## PA2759 (Lipoprotein) in Pseudomonas aeruginosa

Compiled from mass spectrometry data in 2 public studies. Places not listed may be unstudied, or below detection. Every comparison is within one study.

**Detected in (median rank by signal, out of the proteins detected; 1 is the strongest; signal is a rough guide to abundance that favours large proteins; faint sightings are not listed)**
* cultured cells: rank 2300 of 4100 (1 study)

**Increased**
* oxaborole-resistant mutant 5 vs wild type, in Pseudomonas aeruginosa cultured in LB medium to early stationary phase: quantified only in Mutant 5 (n=4)
* oxaborole-resistant mutant 7 vs wild type, in Pseudomonas aeruginosa cultured in LB medium to early stationary phase: quantified only in Mutant 7 (n=4)
* oxaborole-resistant mutant 10 vs wild type, in Pseudomonas aeruginosa cultured in LB medium to early stationary phase: quantified only in Mutant 10 (n=4)
* oxaborole-resistant mutant 11 vs wild type, in Pseudomonas aeruginosa cultured in LB medium to early stationary phase: quantified only in Mutant 11 (n=4)